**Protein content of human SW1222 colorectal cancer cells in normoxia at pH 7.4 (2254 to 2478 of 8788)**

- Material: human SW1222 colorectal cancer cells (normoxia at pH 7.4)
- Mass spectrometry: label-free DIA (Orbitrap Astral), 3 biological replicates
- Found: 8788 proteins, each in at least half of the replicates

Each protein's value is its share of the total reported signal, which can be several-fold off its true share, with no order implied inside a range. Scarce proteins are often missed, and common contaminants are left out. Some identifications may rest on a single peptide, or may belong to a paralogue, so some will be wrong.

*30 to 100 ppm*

- ABLIM1
- ACADSB
- ACBD5
- ACTR10
- AGPAT5
- AIDA
- AK4
- AMACR
- ANAPC7
- ANKFY1
- APPL1
- ARHGEF1
- BAG5
- BAG6
- BMS1
- C3
- C4A
- CAPZA2
- CASP6
- CD151
- CDC73
- CDCA7
- CEP72
- CFL2
- CHD7
- CHD8
- CHMP5
- CIAO2A
- CLNS1A
- CLPB
- COIL
- COQ7
- CPT1A
- CST1
- CTNNBL1
- CYRIB
- DCTN2
- DCTN4
- DDI1
- DDX24
- DDX39A
- DDX50
- DERA
- DERPC
- DMAP1
- DTD1
- DUSP12
- DUSP23
- ECPAS
- EIF4E2
- EIPR1
- ENY2
- ESYT2
- EXOC1
- EXOSC5
- EXOSC8
- FABP6
- FCF1
- FERMT1
- FNDC3A
- FOXA1
- FOXRED1
- FTSJ3
- FXR1
- FXR2
- GALNT3
- GALNT6
- GAPVD1
- GBA1
- GDE1
- GNS
- GOSR1
- GPD1L
- GSK3B
- H1-10
- HAUS1
- HDAC1
- HMG20A
- HMGA1
- HPF1
- HSD3B1
- HTATSF1
- IDI1
- ISOC1
- KEAP1
- KIF23
- KIF4A
- KRR1
- LARP4B
- LARP7
- LARS2
- LGALS1
- LRRC40
- LSG1
- LSM4
- LZTS2
- MESD
- METTL3
- MIOS
- MMAB
- MMTAG2
- MPHOSPH10
- MPP7
- MPRIP
- MRE11
- MRPL34
- MRPL37
- MRPL55
- MRPS26
- MRPS30
- MRPS5
- MRRF
- MTPN
- NAA35
- NAPG
- NCBP2
- NDRG3
- NDUFA5
- NDUFA6
- NDUFAF3
- NDUFS8
- NECAP1
- NELFE
- NNT
- NOB1
- NOMO1
- NOX1
- NUBP2
- NUP43
- OFD1
- PATL1
- PAWR
- PC
- PEX14
- PGGT1B
- PHLDA1
- PICALM
- PIN1
- PIP4K2C
- PLEKHM1
- PLXNB2
- POLD1
- PPT1
- PRKAA1
- PROC
- PTPRE
- PUM1
- PVR
- RAB4A
- RAF1
- RETSAT
- RFC2
- RFC5
- RHOB
- RIF1
- RIOX2
- RNF113A
- RPA2
- RPA3
- RPRD1A
- RPRD2
- RPS6KA1
- RTCA
- RTKN
- SAP30
- SAP30BP
- SEC63
- SERPINF1
- SH3BGRL
- SH3GLB2
- SINHCAF
- SLAIN2
- SLC27A2
- SMOC2
- SNRNP27
- SNTB2
- SNX9
- SOAT1
- SPAG9
- SPG21
- SPOUT1
- SRFBP1
- STK24
- STRN3
- STXBP3
- SYNE2
- TARS2
- TAX1BP3
- TBL1XR1
- TFB2M
- TFG
- TFIP11
- THOC3
- TMED7
- TMEM165
- TNC
- TNPO2
- TNPO3
- TRABD
- TRNT1
- TSG101
- TTC4
- UBA3
- UBE2A
- UBE2H
- UBE2R2
- UBLCP1
- UBR4
- USP3
- USP8
- UTP23
- UTP25
- UTP4
- VAMP2
- VAMP5
- VAMP7
- VPS4A
- WASHC4
- WDR3
- WDR4
- WDR46
- WNK1
- XIAP
- ZFAND6
- ZNF581